Title: Gallus gallus Pre-mRNA processing factor 39 (FAM179B)

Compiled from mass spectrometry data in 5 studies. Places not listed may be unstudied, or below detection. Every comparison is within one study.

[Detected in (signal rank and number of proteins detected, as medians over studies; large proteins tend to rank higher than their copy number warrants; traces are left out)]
- brain: no. 1400 of 6300 (1 study)
- DT40 cells: no. 1300 of 5100 (2 studies, 1000 to 1700)
- liver: no. 2100 of 5300 (1 study)
- embryonic fibroblasts: no. 1600 of 2300 (1 study)

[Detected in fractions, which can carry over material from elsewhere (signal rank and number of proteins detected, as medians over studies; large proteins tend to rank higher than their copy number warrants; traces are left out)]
- DT40 cells, chromatin: no. 620 of 4200 (1 study)